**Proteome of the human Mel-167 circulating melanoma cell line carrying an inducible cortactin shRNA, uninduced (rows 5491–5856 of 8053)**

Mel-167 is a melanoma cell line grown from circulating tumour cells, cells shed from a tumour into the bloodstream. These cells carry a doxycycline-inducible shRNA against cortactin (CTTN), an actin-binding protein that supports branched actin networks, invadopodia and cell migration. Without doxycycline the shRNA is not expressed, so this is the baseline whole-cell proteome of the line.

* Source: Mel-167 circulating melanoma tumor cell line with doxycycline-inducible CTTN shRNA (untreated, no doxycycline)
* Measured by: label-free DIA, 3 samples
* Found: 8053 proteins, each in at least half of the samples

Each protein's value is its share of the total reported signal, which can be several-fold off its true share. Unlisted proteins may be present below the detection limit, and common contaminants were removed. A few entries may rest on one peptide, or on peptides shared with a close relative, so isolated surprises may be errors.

| Gene | Name | Amount (ppm) | Found in |
| --- | --- | --- | --- |
| RIPK4 | Receptor-interacting serine/threonine-protein kinase 4 | 14 | 3/3 |
| TMEM222 | Transmembrane protein 222 | 14 | 3/3 |
| DMAC2L | ATP synthase subunit s, mitochondrial | 14 | 2/3 |
| FANCD2 | Fanconi anemia group D2 protein | 14 | 3/3 |
| PRR11 | Proline-rich protein 11 | 14 | 3/3 |
| TNKS | Poly [ADP-ribose] polymerase tankyrase-1 | 14 | 3/3 |
| EIF1B/EIF1 | Eukaryotic translation initiation factor 1b | 14 | 3/3 |
| ALKBH7 | Alpha-ketoglutarate-dependent dioxygenase alkB homolog 7, mitochondrial | 14 | 3/3 |
| PSRC1 | Proline/serine-rich coiled-coil protein 1 | 14 | 3/3 |
| CRLF3 | Cytokine receptor-like factor 3 | 14 | 3/3 |
| NEK6 | Serine/threonine-protein kinase Nek6 | 14 | 3/3 |
| FUT11 | GDP-fucose protein O-fucosyltransferase 4 | 14 | 3/3 |
| WDR73 | Integrator complex assembly factor WDR73 | 14 | 3/3 |
| TRMT61B | tRNA (adenine(58)-N(1))-methyltransferase, mitochondrial | 14 | 3/3 |
| HSPBAP1 | HSPB1-associated protein 1 | 14 | 3/3 |
| CAMK2D | Calcium/calmodulin-dependent protein kinase type II subunit delta | 14 | 3/3 |
| UBE2F | NEDD8-conjugating enzyme UBE2F | 14 | 3/3 |
| CDCA5 | Sororin | 14 | 3/3 |
| TRMU | Mitochondrial tRNA-specific 2-thiouridylase 1 | 14 | 3/3 |
| KIF1C/KIF1B/KIF1A | Kinesin-like protein KIF1C | 14 | 3/3 |
| TPRG1L | Tumor protein p63-regulated gene 1-like protein | 14 | 3/3 |
| BRWD1 | Bromodomain and WD repeat-containing protein 1 | 14 | 3/3 |
| BNC2 | Zinc finger protein basonuclin-2 | 14 | 3/3 |
| WDR35 | WD repeat-containing protein 35 | 14 | 3/3 |
| CMC1 | COX assembly mitochondrial protein homolog | 14 | 3/3 |
| ATP1B2 | Sodium/potassium-transporting ATPase subunit beta-2 | 14 | 3/3 |
| MBD1 | Methyl-CpG-binding domain protein 1 | 14 | 3/3 |
| STAMBPL1 | AMSH-like protease | 14 | 3/3 |
| CWC25 | Pre-mRNA-splicing factor CWC25 homolog | 14 | 3/3 |
| MTMR1 | Phosphatidylinositol-3-phosphate phosphatase MTMR1 | 14 | 3/3 |
| YBEY | Endoribonuclease YbeY | 14 | 3/3 |
| ZBTB10 | Zinc finger and BTB domain-containing protein 10 | 14 | 3/3 |
| R3HDM2 | R3H domain-containing protein 2 | 14 | 3/3 |
| RIMOC1 | RAB7A-interacting MON1-CCZ1 complex subunit 1 | 14 | 3/3 |
| PTTG1IP | Pituitary tumor-transforming gene 1 protein-interacting protein | 14 | 3/3 |
| LENG8 | Leukocyte receptor cluster member 8 | 14 | 3/3 |
| PRPF39 | Pre-mRNA-processing factor 39 | 14 | 2/3 |
| SACS | Sacsin | 14 | 3/3 |
| ZYG11B | Protein zyg-11 homolog B | 14 | 3/3 |
| PHAF1 | Phagosome assembly factor 1 | 14 | 3/3 |
| FBXL17 | F-box/LRR-repeat protein 17 | 14 | 3/3 |
| TNFRSF10B | Tumor necrosis factor receptor superfamily member 10B | 14 | 3/3 |
| CDC45 | Cell division control protein 45 homolog | 14 | 3/3 |
| EPHA5/EPHB4 | Ephrin type-A receptor 5 | 14 | 3/3 |
| TSPAN9 | Tetraspanin-9 | 14 | 3/3 |
| APBB1 | Amyloid beta precursor protein binding family B member 1 | 14 | 3/3 |
| RIC1 | Guanine nucleotide exchange factor subunit RIC1 | 14 | 3/3 |
| UBR3 | E3 ubiquitin-protein ligase UBR3 | 14 | 3/3 |
| GRK6 | G protein-coupled receptor kinase 6 | 14 | 3/3 |
| ALG11 | GDP-Man:Man(3)GlcNAc(2)-PP-Dol alpha-1,2-mannosyltransferase | 14 | 3/3 |
| ADAM9 | Disintegrin and metalloproteinase domain-containing protein 9 | 14 | 3/3 |
| ARHGAP6 | Rho GTPase-activating protein 6 | 14 | 3/3 |
| PATZ1 | POZ-, AT hook-, and zinc finger-containing protein 1 | 14 | 3/3 |
| FRMD5 | FERM domain-containing protein 5 | 14 | 3/3 |
| MAP2K4 | Dual specificity mitogen-activated protein kinase kinase 4 | 14 | 3/3 |
| ENDOD1 | Endonuclease domain-containing 1 protein | 14 | 3/3 |
| REEP6 | Receptor expression-enhancing protein 6 | 14 | 2/3 |
| PPP2R5B | Serine/threonine-protein phosphatase 2A 56 kDa regulatory subunit beta isoform | 14 | 3/3 |
| DERL2 | Derlin-2 | 14 | 3/3 |
| ZZZ3 | ZZ-type zinc finger-containing protein 3 | 14 | 3/3 |
| MPPED2 | Metallophosphoesterase MPPED2 | 14 | 3/3 |
| TRAPPC5 | Trafficking protein particle complex subunit 5 | 14 | 3/3 |
| NTAQ1 | Protein N-terminal glutamine amidohydrolase | 14 | 3/3 |
| POGK | Pogo transposable element with KRAB domain | 14 | 3/3 |
| FURIN | Furin | 14 | 3/3 |
| MTMR9 | Myotubularin-related protein 9 | 14 | 3/3 |
| SKI | Ski oncogene | 14 | 3/3 |
| PRAG1 | Inactive tyrosine-protein kinase PRAG1 | 14 | 3/3 |
| NRROS | Transforming growth factor beta activator LRRC33 | 14 | 3/3 |
| ATRIP | ATR-interacting protein | 14 | 3/3 |
| RNASEH2B | Ribonuclease H2 subunit B | 14 | 3/3 |
| PCDH7 | Protocadherin-7 | 14 | 3/3 |
| DMXL2 | DmX-like protein 2 | 14 | 3/3 |
| SPNS1 | Protein spinster homolog 1 | 14 | 3/3 |
| POLD4 | DNA polymerase delta subunit 4 | 14 | 3/3 |
| TM2D3 | TM2 domain-containing protein 3 | 14 | 3/3 |
| RTKN | Rhotekin | 14 | 3/3 |
| GALNT4 | Polypeptide N-acetylgalactosaminyltransferase 4 | 14 | 3/3 |
| ATG2A | Autophagy-related protein 2 homolog A | 14 | 3/3 |
| ZDHHC20 | Palmitoyltransferase ZDHHC20 | 14 | 3/3 |
| TYK2 | Non-receptor tyrosine-protein kinase TYK2 | 14 | 3/3 |
| BNIP2 | BCL2/adenovirus E1B 19 kDa protein-interacting protein 2 | 14 | 3/3 |
| RIPK2 | Receptor-interacting serine/threonine-protein kinase 2 | 14 | 3/3 |
| HEATR6 | HEAT repeat-containing protein 6 | 14 | 3/3 |
| EIF1AX | Eukaryotic translation initiation factor 1A, X-chromosomal | 14 | 3/3 |
| SPOUT1 | 28S rRNA (uridine-N(3))-methyltransferase | 14 | 3/3 |
| PTCD2 | Pentatricopeptide repeat-containing protein 2, mitochondrial | 14 | 3/3 |
| NCBP2L | Nuclear cap-binding protein subunit 2-like | 14 | 2/3 |
| PHKA2 | Phosphorylase b kinase regulatory subunit alpha, liver isoform | 14 | 3/3 |
| ZC3HAV1L | Zinc finger CCCH-type antiviral protein 1-like | 14 | 3/3 |
| CABIN1 | Calcineurin-binding protein cabin-1 | 13 | 3/3 |
| NAT8L | N-acetylaspartate synthetase | 13 | 3/3 |
| SERPINB8 | Serpin B8 | 13 | 3/3 |
| LCMT2 | tRNA wybutosine-synthesizing protein 4 | 13 | 3/3 |
| POMGNT2 | Protein O-linked-mannose beta-1,4-N-acetylglucosaminyltransferase 2 | 13 | 3/3 |
| KBTBD7 | Kelch repeat and BTB domain-containing protein 7 | 13 | 3/3 |
| POLR3A | DNA-directed RNA polymerase III subunit RPC1 | 13 | 3/3 |
| TLE1 | Transducin-like enhancer protein 1 | 13 | 3/3 |
| MINDY2 | Ubiquitin carboxyl-terminal hydrolase MINDY-2 | 13 | 3/3 |
| GBP1/GBP2 | Guanylate-binding protein 1 | 13 | 3/3 |
| USP6NL | USP6 N-terminal-like protein | 13 | 3/3 |
| FIRRM | FIGNL1-interacting regulator of recombination and mitosis | 13 | 3/3 |
| DSN1 | Kinetochore-associated protein DSN1 homolog | 13 | 3/3 |
| CENPH | Centromere protein H | 13 | 3/3 |
| RBPMS2 | RNA-binding protein with multiple splicing 2 | 13 | 3/3 |
| EGFL7 | Epidermal growth factor-like protein 7 | 13 | 3/3 |
| TENT2 | Poly(A) RNA polymerase GLD2 | 13 | 3/3 |
| CUEDC1 | CUE domain-containing protein 1 | 13 | 3/3 |
| TXNRD3 | Thioredoxin reductase 3 | 13 | 3/3 |
| MFSD3 | Major facilitator superfamily domain-containing protein 3 | 13 | 3/3 |
| LIMK1 | LIM domain kinase 1 | 13 | 3/3 |
| SYNJ2BP | Synaptojanin-2-binding protein | 13 | 3/3 |
| NAT14 | Probable N-acetyltransferase 14 | 13 | 3/3 |
| PTPN2 | Tyrosine-protein phosphatase non-receptor type 2 | 13 | 3/3 |
| CERS2 | Ceramide synthase 2 | 13 | 3/3 |
| ACD | Adrenocortical dysplasia protein homolog | 13 | 3/3 |
| AP5M1 | AP-5 complex subunit mu-1 | 13 | 3/3 |
| CYP2U1 | Cytochrome P450 2U1 | 13 | 3/3 |
| DFFB | DNA fragmentation factor subunit beta | 13 | 3/3 |
| CANT1 | Soluble calcium-activated nucleotidase 1 | 13 | 3/3 |
| GSTT1 | Glutathione S-transferase theta-1 | 13 | 3/3 |
| TMEM254 | Transmembrane protein 254 | 13 | 3/3 |
| EFCAB14 | EF-hand calcium-binding domain-containing protein 14 | 13 | 3/3 |
| TMEM161B | Transmembrane protein 161B | 13 | 3/3 |
| GOSR1 | Golgi SNAP receptor complex member 1 | 13 | 3/3 |
| RNASEH1 | Ribonuclease H1 | 13 | 3/3 |
| PHACTR4 | Phosphatase and actin regulator 4 | 13 | 3/3 |
| B4GALT4 | Beta-1,4-galactosyltransferase 4 | 13 | 3/3 |
| CPEB2 | Cytoplasmic polyadenylation element-binding protein 2 | 13 | 2/3 |
| TINF2 | TERF1-interacting nuclear factor 2 | 13 | 3/3 |
| UBL4A | Ubiquitin-like protein 4A | 13 | 3/3 |
| DCK | Deoxycytidine kinase | 13 | 3/3 |
| NDUFB11 | NADH dehydrogenase [ubiquinone] 1 beta subcomplex subunit 11, mitochondrial | 13 | 3/3 |
| RAMAC | RNA guanine-N7 methyltransferase activating subunit | 13 | 3/3 |
| CUL9 | Cullin-9 | 13 | 3/3 |
| MLLT11 | Protein AF1q | 13 | 3/3 |
| SLC35A1 | CMP-sialic acid transporter | 13 | 3/3 |
| BRIP1 | Fanconi anemia group J protein | 13 | 3/3 |
| FBXO4 | F-box only protein 4 | 13 | 3/3 |
| DPYSL4 | Dihydropyrimidinase-related protein 4 | 13 | 3/3 |
| TAFAZZIN | Tafazzin | 13 | 3/3 |
| TLE3 | Transducin-like enhancer protein 3 | 13 | 3/3 |
| TAF8 | Transcription initiation factor TFIID subunit 8 | 13 | 3/3 |
| ARF1 | ADP-ribosylation factor 1 | 13 | 3/3 |
| HMOX1 | Heme oxygenase 1 | 13 | 3/3 |
| ASPSCR1 | Tether containing UBX domain for GLUT4 | 13 | 3/3 |
| CCT6B | T-complex protein 1 subunit zeta-2 | 13 | 2/3 |
| ORC5 | Origin recognition complex subunit 5 | 13 | 3/3 |
| OSBPL3 | Oxysterol-binding protein-related protein 3 | 13 | 3/3 |
| GRB10 | Growth factor receptor-bound protein 10 | 13 | 3/3 |
| TRAFD1 | TRAF-type zinc finger domain-containing protein 1 | 13 | 3/3 |
| CCDC86 | Coiled-coil domain-containing protein 86 | 13 | 3/3 |
| EEF2KMT | Protein-lysine N-methyltransferase EEF2KMT | 13 | 3/3 |
| ARRB2 | Beta-arrestin-2 | 13 | 3/3 |
| RHOB | Rho-related GTP-binding protein RhoB | 13 | 3/3 |
| CLMN | Calmin | 13 | 3/3 |
| AP3M1 | AP-3 complex subunit mu-1 | 13 | 3/3 |
| ASH1L | Histone-lysine N-methyltransferase ASH1L | 13 | 3/3 |
| FBXW9 | F-box/WD repeat-containing protein 9 | 13 | 3/3 |
| PIPSL | Putative PIP5K1A and PSMD4-like protein | 13 | 3/3 |
| SUPT4H1 | Transcription elongation factor SPT4 | 13 | 3/3 |
| ANKRD10 | Ankyrin repeat domain-containing protein 10 | 13 | 3/3 |
| RNF181 | E3 ubiquitin-protein ligase RNF181 | 13 | 3/3 |
| CTCF | Transcriptional repressor CTCF | 13 | 3/3 |
| SPRYD7 | SPRY domain-containing protein 7 | 13 | 3/3 |
| NDUFA6 | NADH dehydrogenase [ubiquinone] 1 alpha subcomplex subunit 6 | 13 | 3/3 |
| LIAS | Lipoyl synthase, mitochondrial | 13 | 3/3 |
| GTPBP8 | GTP-binding protein 8 | 13 | 3/3 |
| PDE8A | High affinity cAMP-specific and IBMX-insensitive 3',5'-cyclic phosphodiesterase 8A | 13 | 3/3 |
| UBE2B | Ubiquitin-conjugating enzyme E2 B | 13 | 3/3 |
| CCNB2 | G2/mitotic-specific cyclin-B2 | 13 | 3/3 |
| LZTR1 | Leucine-zipper-like transcriptional regulator 1 | 13 | 3/3 |
| P3H3 | Prolyl 3-hydroxylase 3 | 13 | 3/3 |
| SLC29A1 | Equilibrative nucleoside transporter 1 | 13 | 3/3 |
| AGFG2 | Arf-GAP domain and FG repeat-containing protein 2 | 13 | 3/3 |
| CBX8 | Chromobox protein homolog 8 | 13 | 3/3 |
| KANSL3 | KAT8 regulatory NSL complex subunit 3 | 13 | 3/3 |
| SRFBP1 | Serum response factor-binding protein 1 | 13 | 3/3 |
| CLN5 | Bis(monoacylglycero)phosphate synthase CLN5 | 13 | 3/3 |
| TMEM9B | Transmembrane protein 9B | 13 | 3/3 |
| ANKRD27 | Ankyrin repeat domain-containing protein 27 | 13 | 3/3 |
| MTUS1 | Microtubule-associated tumor suppressor 1 | 13 | 3/3 |
| SSBP2 | Single-stranded DNA-binding protein 2 | 13 | 3/3 |
| E2F3 | Transcription factor E2F3 | 13 | 3/3 |
| HSD17B8 | (3R)-3-hydroxyacyl-CoA dehydrogenase | 13 | 3/3 |
| PPP1R15B | Protein phosphatase 1 regulatory subunit 15B | 13 | 3/3 |
| CALCOCO2 | Calcium-binding and coiled-coil domain-containing protein 2 | 13 | 3/3 |
| C3orf38 | Uncharacterized protein C3orf38 | 13 | 3/3 |
| ETNK1 | Ethanolamine kinase 1 | 13 | 3/3 |
| SPHK2 | Sphingosine kinase 2 | 13 | 3/3 |
| XYLB | Xylulose kinase | 13 | 3/3 |
| SLC9A3 | Sodium/hydrogen exchanger 3 | 13 | 3/3 |
| ITGA5 | Integrin alpha-5 | 13 | 3/3 |
| STXBP2 | Syntaxin-binding protein 2 | 13 | 3/3 |
| CINP | Cyclin-dependent kinase 2-interacting protein | 13 | 3/3 |
| GDPGP1 | GDP-D-glucose phosphorylase 1 | 13 | 3/3 |
| FMR1 | Fragile X messenger ribonucleoprotein 1 | 13 | 3/3 |
| GLUD2 | Glutamate dehydrogenase 2, mitochondrial | 13 | 3/3 |
| CA13 | Carbonic anhydrase 13 | 13 | 3/3 |
| ABHD17B | Alpha/beta hydrolase domain-containing protein 17B | 13 | 3/3 |
| CPM | Carboxypeptidase M | 13 | 3/3 |
| GGA3 | ADP-ribosylation factor-binding protein GGA3 | 13 | 3/3 |
| CHML | Rab proteins geranylgeranyltransferase component A 2 | 13 | 3/3 |
| DPH5 | Diphthine methyl ester synthase | 13 | 3/3 |
| DPYSL5 | Dihydropyrimidinase-related protein 5 | 13 | 3/3 |
| SUPT3H | Transcription initiation protein SPT3 homolog | 13 | 3/3 |
| STK3 | Serine/threonine-protein kinase 3 | 13 | 3/3 |
| ZNF316 | Zinc finger protein 316 | 13 | 3/3 |
| NEU1 | Sialidase-1 | 13 | 3/3 |
| MROH1 | Maestro heat-like repeat-containing protein family member 1 | 13 | 3/3 |
| SMYD2 | N-lysine methyltransferase SMYD2 | 13 | 3/3 |
| C1orf50 | Uncharacterized protein C1orf50 | 13 | 3/3 |
| EPG5 | Ectopic P granules protein 5 homolog | 13 | 3/3 |
| TAF6L | TAF6-like RNA polymerase II p300/CBP-associated factor-associated factor 65 kDa subunit 6L | 13 | 3/3 |
| INSR/IGF1R | Insulin receptor | 13 | 3/3 |
| WDR62 | WD repeat-containing protein 62 | 13 | 3/3 |
| GALC | Galactocerebrosidase | 13 | 3/3 |
| IL16 | Pro-interleukin-16 | 13 | 3/3 |
| PLXNB3 | Plexin-B3 | 13 | 3/3 |
| TONSL | Tonsoku-like protein | 13 | 3/3 |
| ZNF652 | Zinc finger protein 652 | 13 | 3/3 |
| XPA | DNA repair protein complementing XP-A cells | 13 | 3/3 |
| LYN | Tyrosine-protein kinase Lyn | 13 | 3/3 |
| SNX32/SNX6 | Sorting nexin-32 | 13 | 2/3 |
| IFT140 | Intraflagellar transport protein 140 homolog | 13 | 3/3 |
| ARMCX4 | Armadillo repeat-containing X-linked protein 4 | 13 | 3/3 |
| INTS8 | Integrator complex subunit 8 | 13 | 3/3 |
| NKIRAS1 | NF-kappa-B inhibitor-interacting Ras-like protein 1 | 13 | 3/3 |
| CETN2 | Centrin-2 | 13 | 3/3 |
| MESD | LRP chaperone MESD | 13 | 3/3 |
| ATXN1L | Ataxin-1-like | 13 | 3/3 |
| EPC1 | Enhancer of polycomb homolog 1 | 13 | 3/3 |
| SLFN5 | Schlafen family member 5 | 13 | 3/3 |
| DYNLT2B | Dynein light chain Tctex-type protein 2B | 13 | 3/3 |
| IFIT1 | Antiviral innate immune response effector IFIT1 | 13 | 3/3 |
| PRR3 | Proline-rich protein 3 | 13 | 3/3 |
| TCTN3 | Tectonic-3 | 13 | 3/3 |
| HIRIP3 | HIRA-interacting protein 3 | 13 | 3/3 |
| NAP1L5 | Nucleosome assembly protein 1-like 5 | 13 | 3/3 |
| ULK3 | Serine/threonine-protein kinase ULK3 | 13 | 3/3 |
| FYCO1 | FYVE and coiled-coil domain-containing protein 1 | 13 | 3/3 |
| RXRG | Retinoic acid receptor RXR-gamma | 13 | 3/3 |
| HNMT | Histamine N-methyltransferase | 13 | 3/3 |
| SPRYD4 | SPRY domain-containing protein 4 | 13 | 3/3 |
| TRAPPC14 | Trafficking protein particle complex subunit 14 | 13 | 3/3 |
| MTFMT | Methionyl-tRNA formyltransferase, mitochondrial | 13 | 3/3 |
| ZNF106 | Zinc finger protein 106 | 13 | 3/3 |
| ZMYM1 | Zinc finger MYM-type protein 1 | 13 | 3/3 |
| HELB | DNA helicase B | 12 | 3/3 |
| PEX1 | Peroxisomal ATPase PEX1 | 12 | 3/3 |
| SYNPO | Synaptopodin | 12 | 3/3 |
| CSGALNACT1 | Chondroitin sulfate N-acetylgalactosaminyltransferase 1 | 12 | 3/3 |
| GLCCI1 | Glucocorticoid-induced transcript 1 protein | 12 | 3/3 |
| TMEM115 | Transmembrane protein 115 | 12 | 3/3 |
| AGMO | Alkylglycerol monooxygenase | 12 | 3/3 |
| SRP19 | Signal recognition particle 19 kDa protein | 12 | 3/3 |
| GNG2 | Guanine nucleotide-binding protein G(I)/G(S)/G(O) subunit gamma-2 | 12 | 3/3 |
| SALL2 | Sal-like protein 2 | 12 | 3/3 |
| MAP2K3 | Dual specificity mitogen-activated protein kinase kinase 3 | 12 | 3/3 |
| INIP | SOSS complex subunit C | 12 | 3/3 |
| TMEM184C | Transmembrane protein 184C | 12 | 3/3 |
| USP28 | Ubiquitin carboxyl-terminal hydrolase 28 | 12 | 3/3 |
| SLCO4C1 | Solute carrier organic anion transporter family member 4C1 | 12 | 3/3 |
| CWC15 | Spliceosome-associated protein CWC15 homolog | 12 | 3/3 |
| IFT88 | Intraflagellar transport protein 88 homolog | 12 | 3/3 |
| ATF6 | Cyclic AMP-dependent transcription factor ATF-6 alpha | 12 | 3/3 |
| PROSER2 | Proline and serine-rich protein 2 | 12 | 3/3 |
| DNAJC15 | DnaJ homolog subfamily C member 15 | 12 | 3/3 |
| ANTKMT | Adenine nucleotide translocase lysine N-methyltransferase | 12 | 3/3 |
| NECAP2 | Adaptin ear-binding coat-associated protein 2 | 12 | 3/3 |
| RAPGEF1 | Rap guanine nucleotide exchange factor 1 | 12 | 3/3 |
| UBP1 | Upstream-binding protein 1 | 12 | 3/3 |
| TRAPPC1 | Trafficking protein particle complex subunit 1 | 12 | 3/3 |
| PRKAR1B | cAMP-dependent protein kinase type I-beta regulatory subunit | 12 | 3/3 |
| PHLDA1 | Pleckstrin homology-like domain family A member 1 | 12 | 3/3 |
| CHCHD7 | Coiled-coil-helix-coiled-coil-helix domain-containing protein 7 | 12 | 3/3 |
| QSER1 | Glutamine and serine-rich protein 1 | 12 | 3/3 |
| TBC1D22B | TBC1 domain family member 22B | 12 | 3/3 |
| DENND4A | C-myc promoter-binding protein | 12 | 3/3 |
| EMC9 | ER membrane protein complex subunit 9 | 12 | 3/3 |
| ABL2 | Tyrosine-protein kinase ABL2 | 12 | 3/3 |
| UBE2L6 | Ubiquitin/ISG15-conjugating enzyme E2 L6 | 12 | 3/3 |
| TSPYL1 | Testis-specific Y-encoded-like protein 1 | 12 | 3/3 |
| TXNIP | Thioredoxin-interacting protein | 12 | 3/3 |
| UBE2R2 | Ubiquitin-conjugating enzyme E2 R2 | 12 | 3/3 |
| CNOT6 | CCR4-NOT transcription complex subunit 6 | 12 | 3/3 |
| MTMR14 | Phosphatidylinositol-3,5-bisphosphate 3-phosphatase MTMR14 | 12 | 3/3 |
| TIMELESS | Protein timeless homolog | 12 | 3/3 |
| UBTD2/UBTD1 | Ubiquitin domain-containing protein 2 | 12 | 3/3 |
| TMEM168 | Transmembrane protein 168 | 12 | 3/3 |
| CLN6 | Ceroid-lipofuscinosis neuronal protein 6 | 12 | 3/3 |
| SCRN1 | Secernin-1 | 12 | 3/3 |
| TYW5 | tRNA wybutosine-synthesizing protein 5 | 12 | 3/3 |
| ECHDC3 | Enoyl-CoA hydratase domain-containing protein 3, mitochondrial | 12 | 3/3 |
| ANGPT2 | Angiopoietin-2 | 12 | 3/3 |
| TGFBRAP1 | Transforming growth factor-beta receptor-associated protein 1 | 12 | 3/3 |
| BRD9 | Bromodomain-containing protein 9 | 12 | 3/3 |
| WIPI2 | WD repeat domain phosphoinositide-interacting protein 2 | 12 | 3/3 |
| CEP128 | Centrosomal protein of 128 kDa | 12 | 3/3 |
| FIZ1 | Flt3-interacting zinc finger protein 1 | 12 | 3/3 |
| IGFBP5 | Insulin-like growth factor-binding protein 5 | 12 | 2/3 |
| FAM167A | Protein FAM167A | 12 | 3/3 |
| TWSG1 | Twisted gastrulation protein homolog 1 | 12 | 3/3 |
| DYNLT3 | Dynein light chain Tctex-type 3 | 12 | 3/3 |
| ASB3 | Ankyrin repeat and SOCS box protein 3 | 12 | 3/3 |
| IQGAP2 | Ras GTPase-activating-like protein IQGAP2 | 12 | 3/3 |
| THAP12 | 52 kDa repressor of the inhibitor of the protein kinase | 12 | 3/3 |
| BCLAF3 | BCLAF1 and THRAP3 family member 3 | 12 | 3/3 |
| TCF3 | Transcription factor E2-alpha | 12 | 3/3 |
| ZNF706 | Zinc finger protein 706 | 12 | 3/3 |
| DTWD2 | tRNA-uridine aminocarboxypropyltransferase 2 | 12 | 3/3 |
| TRAF6 | TNF receptor-associated factor 6 | 12 | 3/3 |
| ZDHHC17 | Palmitoyltransferase ZDHHC17 | 12 | 3/3 |
| TYW1 | S-adenosyl-L-methionine-dependent tRNA 4-demethylwyosine synthase TYW1 | 12 | 3/3 |
| ELMO2 | Engulfment and cell motility protein 2 | 12 | 3/3 |
| TLN2 | Talin-2 | 12 | 3/3 |
| ZDHHC5 | Palmitoyltransferase ZDHHC5 | 12 | 3/3 |
| CTSF | Cathepsin F | 12 | 3/3 |
| BORCS8 | BLOC-1-related complex subunit 8 | 12 | 2/3 |
| ZDHHC3 | Palmitoyltransferase ZDHHC3 | 12 | 3/3 |
| CENPI | Centromere protein I | 12 | 3/3 |
| CAMK1 | Calcium/calmodulin-dependent protein kinase type 1 | 12 | 3/3 |
| UVSSA | UV-stimulated scaffold protein A | 12 | 3/3 |
| PTP4A1 | Protein tyrosine phosphatase type IVA 1 | 12 | 3/3 |
| TMCC1 | Transmembrane and coiled-coil domains protein 1 | 12 | 3/3 |
| M6PR | Cation-dependent mannose-6-phosphate receptor | 12 | 2/3 |
| LAMA1 | Laminin subunit alpha-1 | 12 | 3/3 |
| PPP1R12B | Protein phosphatase 1 regulatory subunit 12B | 12 | 3/3 |
| HSCB | Iron-sulfur cluster co-chaperone protein HscB | 12 | 3/3 |
| PDZD8 | PDZ domain-containing protein 8 | 12 | 3/3 |
| GAS2L3 | GAS2-like protein 3 | 12 | 3/3 |
| AGPAT1 | 1-acyl-sn-glycerol-3-phosphate acyltransferase alpha | 12 | 3/3 |
| ENKD1 | Enkurin domain-containing protein 1 | 12 | 3/3 |
| GALNT11 | Polypeptide N-acetylgalactosaminyltransferase 11 | 12 | 3/3 |
| SPG11 | Spatacsin | 12 | 3/3 |
| RAB24 | Ras-related protein Rab-24 | 12 | 3/3 |
| FXYD5 | FXYD domain-containing ion transport regulator 5 | 12 | 3/3 |
| OBI1 | ORC ubiquitin ligase 1 | 12 | 3/3 |
| MSL2 | E3 ubiquitin-protein ligase MSL2 | 12 | 3/3 |
| CABLES1 | CDK5 and ABL1 enzyme substrate 1 | 12 | 3/3 |
| NCKAP5L | Nck-associated protein 5-like | 12 | 3/3 |
| TWNK | Twinkle mtDNA helicase | 12 | 3/3 |
| ZNF608 | Zinc finger protein 608 | 12 | 3/3 |
| DKK3 | Dickkopf-related protein 3 | 12 | 3/3 |
| TRMT5 | tRNA (guanine(37)-N(1))-methyltransferase | 12 | 3/3 |
| BCOR | BCL-6 corepressor | 12 | 3/3 |
| ARL14EP | ARL14 effector protein | 12 | 3/3 |
| TMEM14C | Transmembrane protein 14C | 12 | 3/3 |
| INO80 | Chromatin-remodeling ATPase INO80 | 12 | 3/3 |
| CAB39L | Calcium-binding protein 39-like | 12 | 3/3 |
| CEACAM1 | Cell adhesion molecule CEACAM1 | 12 | 3/3 |
| SLC36A1 | Proton-coupled amino acid transporter 1 | 12 | 3/3 |
| HOMER1 | Homer protein homolog 1 | 12 | 3/3 |
| FASTKD5 | FAST kinase domain-containing protein 5, mitochondrial | 12 | 3/3 |
| TAF1D | TATA box-binding protein-associated factor RNA polymerase I subunit D | 12 | 3/3 |
| SENP7 | Sentrin-specific protease 7 | 12 | 3/3 |
| DDIT4 | DNA damage-inducible transcript 4 protein | 12 | 3/3 |
| TAB2 | TGF-beta-activated kinase 1 and MAP3K7-binding protein 2 | 12 | 3/3 |
| RORB | Nuclear receptor ROR-beta | 12 | 3/3 |
| ITPKC | Inositol-trisphosphate 3-kinase C | 12 | 3/3 |
| NHSL1 | NHS-like protein 1 | 12 | 3/3 |
| NDUFS6 | NADH dehydrogenase [ubiquinone] iron-sulfur protein 6, mitochondrial | 12 | 3/3 |
| RRM2B | Ribonucleoside-diphosphate reductase subunit M2 B | 12 | 3/3 |
| ZNF593 | Zinc finger protein 593 | 12 | 3/3 |
| SBF2 | Myotubularin-related protein 13 | 12 | 3/3 |
| JADE2 | E3 ubiquitin-protein ligase Jade-2 | 12 | 3/3 |